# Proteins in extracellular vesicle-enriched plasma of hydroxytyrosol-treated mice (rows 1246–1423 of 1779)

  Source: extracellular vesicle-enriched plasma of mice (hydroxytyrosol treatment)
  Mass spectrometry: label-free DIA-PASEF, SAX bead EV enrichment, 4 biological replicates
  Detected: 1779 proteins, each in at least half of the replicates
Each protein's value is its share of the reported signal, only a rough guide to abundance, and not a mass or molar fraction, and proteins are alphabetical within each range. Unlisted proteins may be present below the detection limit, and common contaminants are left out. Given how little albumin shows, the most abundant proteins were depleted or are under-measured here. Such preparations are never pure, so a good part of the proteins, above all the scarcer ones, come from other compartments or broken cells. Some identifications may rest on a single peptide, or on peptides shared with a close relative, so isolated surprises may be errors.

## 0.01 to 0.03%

| gene | accession | name | annotated in |
| --- | --- | --- | --- |
| Abcb6 | Q9DC29 | ATP-binding cassette sub-family B member 6 | cell membrane and mitochondrion |
| Abracl | Q4KML4 | Costars family protein ABRACL |  |
| Acot3/Acot1/Acot6/… | Q9QYR7 | Acyl-coenzyme A thioesterase 3 | peroxisome |
| Actr10 | Q9QZB7 | Actin-related protein 10 | cytoplasm and cytoskeleton |
| Add1 | Q9QYC0 | Alpha-adducin | cytoplasm and cytoskeleton |
| Adgrl4 | Q923X1 | Adhesion G protein-coupled receptor L4 | cell membrane |
| Adrm1 | Q9JKV1 | Proteasomal ubiquitin receptor ADRM1 | cytoplasm and nucleus |
| Ahcyl1 | Q80SW1 | S-adenosylhomocysteine hydrolase-like protein 1 | endoplasmic reticulum and cytoplasm |
| Ak3 | Q9WTP7 | GTP:AMP phosphotransferase AK3, mitochondrial | mitochondrion |
| Aldh1l1 | Q8R0Y6 | Cytosolic 10-formyltetrahydrofolate dehydrogenase | cytoplasm and cytosol |
| Alox5ap | P30355 | Arachidonate 5-lipoxygenase-activating protein | nucleus and endoplasmic reticulum |
| Antxr1 | Q9CZ52 | Anthrax toxin receptor 1 | cell membrane and cell projection |
| Anxa1 | P10107 | Annexin A1 | nucleus and cytoplasm |
| Anxa11 | P97384 | Annexin A11 | cytoplasm and melanosome |
| Arfgap1 | Q9EPJ9 | ADP-ribosylation factor GTPase-activating protein 1 | cytoplasm and Golgi |
| Asah2 | Q9JHE3 | Neutral ceramidase | cell membrane and membrane raft |
| Asph | Q8BSY0 | Aspartyl/asparaginyl beta-hydroxylase | endoplasmic reticulum and sarcoplasmic reticulum membrane |
| Atf6b | O35451 | Cyclic AMP-dependent transcription factor ATF-6 beta | endoplasmic reticulum and nucleus |
| Atic | Q9CWJ9 | Bifunctional purine biosynthesis protein ATIC | cytoplasm and cytosol |
| Atl3 | Q91YH5 | Atlastin-3 | endoplasmic reticulum |
| Atp5mg | Q9CPQ8 | ATP synthase F(0) complex subunit g, mitochondrial | mitochondrion |
| Atp5pf | P97450 | ATP synthase peripheral stalk subunit F6, mitochondrial | mitochondrion |
| Atp6v1g1 | Q9CR51 | V-type proton ATPase subunit G 1 | apical cell membrane |
| B3GNT2 | Q9Z222 | N-acetyllactosaminide beta-1,3-N-acetylglucosaminyltransferase 2 | Golgi |
| Bag6 | Q9Z1R2 | Large proline-rich protein BAG6 | cytoplasm and cytosol |
| Bcap31 | Q61335 | B-cell receptor-associated protein 31 | endoplasmic reticulum |
| Borcs5 | Q9D920 | BLOC-1-related complex subunit 5 | lysosome |
| Btf3l4 | Q9CQH7 | Transcription factor BTF3 homolog 4 |  |
| C1qtnf12 | Q8R2Z0 | Adipolin | secreted |
| Carhsp1 | Q9CR86 | Calcium-regulated heat stable protein 1 | cytoplasm and p-body |
| Ccar2 | Q8VDP4 | Cell cycle and apoptosis regulator protein 2 | nucleus and cytoplasm |
| Cct7 | P80313 | T-complex protein 1 subunit eta | cytoplasm |
| Cd82 | P40237 | CD82 antigen | cell membrane and cytoplasmic vesicle |
| Cdc37 | Q61081 | Hsp90 co-chaperone Cdc37 | cytoplasm |
| Cdh17 | Q9R100 | Cadherin-17 | cell membrane |
| Chm | Q9QXG2 | Rab proteins geranylgeranyltransferase component A 1 | cytoplasm and cytosol |
| Chmp3 | Q9CQ10 | Charged multivesicular body protein 3 | cytoplasm and cytosol |
| Ckb | Q04447 | Creatine kinase B-type | cytoplasm and cytosol |
| Clca3a1 | Q9QX15 | Calcium-activated chloride channel regulator 3A-1 | cell membrane |
| Cldn13 | Q9Z0S4 | Claudin-13 | cell junction and tight junction |
| Clic4 | Q9QYB1 | Chloride intracellular channel protein 4 | cytoplasm and cytoskeleton |
| Copb1 | Q9JIF7 | Coatomer subunit beta | cytoplasm and Golgi |
| Copg1 | Q9QZE5 | Coatomer subunit gamma-1 | cytoplasm and cytosol |
| Cpne3 | Q8BT60 | Copine-3 | nucleus and cytoplasm |
| Cse1l | Q9ERK4 | Exportin-2 | cytoplasm and nucleus |
| Ctps1 | P70698 | CTP synthase 1 | cytoplasm and cytosol |
| Ctrb1 | Q9CR35 | Chymotrypsinogen B | secreted and extracellular space |
| Dcaf8 | Q8N7N5 | DDB1- and CUL4-associated factor 8 | nucleus and cytoplasm |
| Ddhd2 | Q80Y98 | Triacylglycerol hydrolase DDHD2 | cytoplasm and cytosol |
| Dis3l2 | Q8CI75 | DIS3-like exonuclease 2 | cytoplasm and p-body |
| Dld | O08749 | Dihydrolipoyl dehydrogenase, mitochondrial | mitochondrion and nucleus |
| Dmp1 | O55188 | Dentin matrix acidic phosphoprotein 1 | nucleus and cytoplasm |
| Dnm1l | Q8K1M6 | Dynamin-1-like protein | cytoplasm and cytosol |
| Dnpep | Q9Z2W0 | Aspartyl aminopeptidase | cytoplasm |
| Dpep1 | P31428 | Dipeptidase 1 | apical cell membrane and cell projection |
| Drap1 | Q9D6N5 | Dr1-associated corepressor | nucleus |
| Dsc2 | P55292 | Desmocollin-2 | cell membrane and cell junction |
| Dync1i2 | O88487 | Cytoplasmic dynein 1 intermediate chain 2 | cytoplasm and cytoskeleton |
| Ecm2 | Q5FW85 | Extracellular matrix protein 2 | secreted and extracellular space |
| Eif2b2 | Q99LD9 | Translation initiation factor eIF2B subunit beta | cytoplasm and cytosol |
| Eif2b4 | Q61749 | Translation initiation factor eIF2B subunit delta | cytoplasm and cytosol |
| Eif2s3x | Q9Z0N1 | Eukaryotic translation initiation factor 2 subunit 3, X-linked | cytoplasm and cytosol |
| Eif3l | Q8QZY1 | Eukaryotic translation initiation factor 3 subunit L | cytoplasm |
| Esyt1 | Q3U7R1 | Extended synaptotagmin-1 | endoplasmic reticulum and cell membrane |
| Etfdh | Q921G7 | Electron transfer flavoprotein-ubiquinone oxidoreductase, mitochondrial | mitochondrion |
| Ezr | P26040 | Ezrin | apical cell membrane and cell projection |
| Fap | P97321 | Prolyl endopeptidase FAP | cell surface and cell membrane |
| Fgfr3 | Q61851 | Fibroblast growth factor receptor 3 | cell membrane and cytoplasmic vesicle |
| Fhl1 | P97447 | Four and a half LIM domains protein 1 | cytoplasm and nucleus |
| Fis1 | Q9CQ92 | Mitochondrial fission 1 protein | mitochondrion and peroxisome |
| Fkbp15 | Q6P9Q6 | FK506-binding protein 15 | cytoplasm and cell projection |
| Fras1 | Q80T14 | Extracellular matrix organizing protein FRAS1 | cell membrane |
| Galnt15 | Q9D2N8 | Polypeptide N-acetylgalactosaminyltransferase 15 | Golgi |
| Gdi1 | P50396 | Rab GDP dissociation inhibitor alpha | cytoplasm and Golgi |
| Gdi2 | Q61598 | Rab GDP dissociation inhibitor beta | cytoplasm and membrane |
| Gpi | P06745 | Glucose-6-phosphate isomerase | cytoplasm and secreted |
| Gss | P51855 | Glutathione synthetase |  |
| H1-5 | P43276 | Histone H1.5 | nucleus and chromosome |
| Hadha | Q8BMS1 | Trifunctional enzyme subunit alpha, mitochondrial | mitochondrion |
| Hectd3 | Q3U487 | E3 ubiquitin-protein ligase HECTD3 | cytoplasm and perinuclear region |
| Hmgn5 | Q9JL35 | High mobility group nucleosome-binding domain-containing protein 5 | nucleus |
| Igf1 | P05017 | Insulin-like growth factor 1 | secreted |
| Iglc3 | P01845 | Ig lambda-3 chain C region |  |
| Inpp5d | Q9ES52 | Phosphatidylinositol 3,4,5-trisphosphate 5-phosphatase 1 | cytoplasm and cell membrane |
| Ipo7 | Q9EPL8 | Importin-7 | cytoplasm and nucleus |
| Itgav | P43406 | Integrin alpha-V | cell membrane and cell junction |
| Lamb2 | Q61292 | Laminin subunit beta-2 | secreted and extracellular space |
| Lamtor1 | Q9CQ22 | Ragulator complex protein LAMTOR1 | lysosome and late endosome membrane |
| Leg1 | Q8C6C9 | Protein LEG1 homolog | secreted |
| Leo1 | Q5XJE5 | RNA polymerase-associated protein LEO1 | nucleus |
| Lgalsl | Q8VED9 | Galectin-related protein |  |
| Litaf | Q9JLJ0 | Lipopolysaccharide-induced tumor necrosis factor-alpha factor homolog | cytoplasm and nucleus |
| Magi2 | Q9WVQ1 | Membrane-associated guanylate kinase, WW and PDZ domain-containing protein 2 | cytoplasm and late endosome |
| Man2a1 | P27046 | Alpha-mannosidase 2 | Golgi |
| Man2b1 | O09159 | Lysosomal alpha-mannosidase | lysosome |
| Map3k20 | Q9ESL4 | Mitogen-activated protein kinase kinase kinase 20 | cytoplasm and nucleus |
| Marcksl1 | P28667 | MARCKS-related protein | cytoplasm and cytoskeleton |
| Mfng | O09008 | Beta-1,3-N-acetylglucosaminyltransferase manic fringe | Golgi |
| Mlec | Q6ZQI3 | Malectin | endoplasmic reticulum |
| Mthfd1 | Q922D8 | C-1-tetrahydrofolate synthase, cytoplasmic | cytoplasm |
| Mup17 | B5X0G2 | Major urinary protein 17 | secreted |
| Naga | Q9QWR8 | Alpha-N-acetylgalactosaminidase | lysosome |
| Ndufb10 | Q9DCS9 | NADH dehydrogenase [ubiquinone] 1 beta subcomplex subunit 10 | mitochondrion |
| Notch3 | Q61982 | Neurogenic locus notch homolog protein 3 | cell membrane and nucleus |
| Npepps | Q11011 | Puromycin-sensitive aminopeptidase | cytoplasm and cytosol |
| Npl | Q9DCJ9 | N-acetylneuraminate lyase | cytoplasm |
| Nrcam | Q810U4 | Neuronal cell adhesion molecule | cell membrane and cell projection |
| Nrxn1 | Q9CS84 | Neurexin-1 | presynaptic cell membrane |
| Ogdh | Q60597 | 2-oxoglutarate dehydrogenase complex component E1 | mitochondrion and nucleus |
| Otub1 | Q7TQI3 | Ubiquitin thioesterase OTUB1 | cytoplasm |
| P01671 | P01671 | Ig kappa chain V-III region PC 7175 |  |
| Pabpc1 | P29341 | Polyadenylate-binding protein 1 | cytoplasm and stress granule |
| Paf1 | Q8K2T8 | RNA polymerase II-associated factor 1 homolog | nucleus |
| Pak2 | Q8CIN4 | Serine/threonine-protein kinase PAK 2 | cytoplasm and nucleus |
| Pdhb | Q9D051 | Pyruvate dehydrogenase E1 component subunit beta, mitochondrial | mitochondrion |
| Pfkp | Q9WUA3 | ATP-dependent 6-phosphofructokinase, platelet type | cytoplasm |
| Pgp | Q8CHP8 | Glycerol-3-phosphate phosphatase |  |
| Picalm | Q7M6Y3 | Phosphatidylinositol-binding clathrin assembly protein | cell membrane and membrane |
| Plbd1 | Q8VCI0 | Phospholipase B-like 1 | lysosome |
| Plekhf1 | Q3TB82 | Pleckstrin homology domain-containing family F member 1 | nucleus and cytoplasm |
| Plod1 | Q9R0E2 | Procollagen-lysine,2-oxoglutarate 5-dioxygenase 1 | rough endoplasmic reticulum membrane |
| Pnp | P23492 | Purine nucleoside phosphorylase | cytoplasm |
| Pof1b | Q8K4L4 | Protein POF1B | cell junction and tight junction |
| Ppif | Q99KR7 | Peptidyl-prolyl cis-trans isomerase F, mitochondrial | mitochondrion |
| Prelp | Q9JK53 | Prolargin | secreted and extracellular space |
| Prkca | P20444 | Protein kinase C alpha type | cytoplasm and cell membrane |
| Prkcb | P68404 | Protein kinase C beta type | cytoplasm and nucleus |
| Prmt1 | Q9JIF0 | Protein arginine N-methyltransferase 1 | nucleus and nucleoplasm |
| Prmt5 | Q8CIG8 | Protein arginine N-methyltransferase 5 | cytoplasm and nucleus |
| Prps1 | Q9D7G0 | Ribose-phosphate pyrophosphokinase 1 |  |
| Prrc1 | Q3UPH1 | Protein PRRC1 | Golgi and cytoplasm |
| Ptpa | P58389 | Serine/threonine-protein phosphatase 2A activator | cytoplasm and nucleus |
| Ptpn11 | P35235 | Tyrosine-protein phosphatase non-receptor type 11 | cytoplasm |
| Ptprj | Q64455 | Receptor-type tyrosine-protein phosphatase eta | cell membrane and cell projection |
| Rabggta | Q9JHK4 | Geranylgeranyl transferase type-2 subunit alpha |  |
| Rala | P63321 | Ras-related protein Ral-A | cell membrane and cleavage furrow |
| Reep5 | Q60870 | Receptor expression-enhancing protein 5 | endoplasmic reticulum and sarcoplasmic reticulum membrane |
| Retn | Q99P87 | Resistin | secreted |
| Rpl14 | Q9CR57 | Large ribosomal subunit protein eL14 | cytoplasm |
| Rpn2 | Q9DBG6 | Dolichyl-diphosphooligosaccharide--protein glycosyltransferase subunit 2 | endoplasmic reticulum |
| S100a14 | Q9D2Q8 | Protein S100-A14 | cytoplasm |
| Scg3 | P47867 | Secretogranin-3 | cytoplasmic vesicle and secretory vesicle |
| Scgb2b2 | Q6UGQ3 | Secretoglobin family 2B member 2 | secreted |
| Sec22b | O08547 | Vesicle-trafficking protein SEC22b | endoplasmic reticulum and Golgi |
| Septin7 | O55131 | Septin-7 | cytoplasm and chromosome |
| Serpina6 | Q06770 | Corticosteroid-binding globulin | secreted |
| Sf3b3 | Q921M3 | Splicing factor 3B subunit 3 | nucleus |
| Sf3b4 | Q8QZY9 | Splicing factor 3B subunit 4 | nucleus |
| Slc25a3 | Q8VEM8 | Solute carrier family 25 member 3 | mitochondrion |
| Smim1 | P0C8K7 | Small integral membrane protein 1 | cell membrane |
| Snapin | Q9Z266 | SNARE-associated protein Snapin | membrane and cytoplasm |
| Sned1 | Q70E20 | Sushi, nidogen and EGF-like domain-containing protein 1 | secreted and extracellular space |
| Snrpe | P62305 | Small nuclear ribonucleoprotein E | cytoplasm and cytosol |
| Snrpg | P62309 | Small nuclear ribonucleoprotein G | cytoplasm and cytosol |
| Snx1 | Q9WV80 | Sorting nexin-1 | endosome membrane and Golgi |
| Snx2 | Q9CWK8 | Sorting nexin-2 | early endosome membrane and cell projection |
| Sod1 | P08228 | Superoxide dismutase [Cu-Zn] | cytoplasm and nucleus |
| Srpx | Q9R0M3 | Sushi-repeat-containing protein SRPX |  |
| Ssr1 | Q9CY50 | Translocon-associated protein subunit alpha | endoplasmic reticulum |
| St3gal4 | Q91Y74 | CMP-N-acetylneuraminate-beta-galactosamide-alpha-2,3-sialyltransferase 4 | Golgi |
| St8sia6 | Q8K4T1 | Alpha-2,8-sialyltransferase 8F | Golgi |
| Strn | O55106 | Striatin | cytoplasm and membrane |
| Stxbp3 | Q60770 | Syntaxin-binding protein 3 | cytoplasm and cytosol |
| Syk | P48025 | Tyrosine-protein kinase SYK | cell membrane and cytoplasm |
| Sympk | Q80X82 | Symplekin | cytoplasm and cytoskeleton |
| Syngr2 | O55101 | Synaptogyrin-2 | cytoplasmic vesicle membrane and cytoplasmic vesicle |
| Sypl1 | O09117 | Synaptophysin-like protein 1 | cytoplasmic vesicle membrane and melanosome |
| Sytl4 | Q9R0Q1 | Synaptotagmin-like protein 4 | membrane and cytoplasmic vesicle |
| Tnpo1 | Q8BFY9 | Transportin-1 | cytoplasm and nucleus |
| Tpp2 | Q64514 | Tripeptidyl-peptidase 2 | cytoplasm and nucleus |
| Trem2 | Q99NH8 | Triggering receptor expressed on myeloid cells 2 | cell membrane and secreted |
| Tsn | Q62348 | Translin | cytoplasm and nucleus |
| Ubr4 | A2AN08 | E3 ubiquitin-protein ligase UBR4 | cytoplasm and cytoskeleton |
| Uqcrq | Q9CQ69 | Cytochrome b-c1 complex subunit 8 | mitochondrion |
| Usp9x | P70398 | Ubiquitin carboxyl-terminal hydrolase 9X | cytoplasm and cytosol |
| Vps26a | P40336 | Vacuolar protein sorting-associated protein 26A | cytoplasm and endosome membrane |
| Washc3 | Q9CR27 | WASH complex subunit 3 | early endosome |
| Wdr26 | Q8C6G8 | WD repeat-containing protein 26 | cytoplasm and nucleus |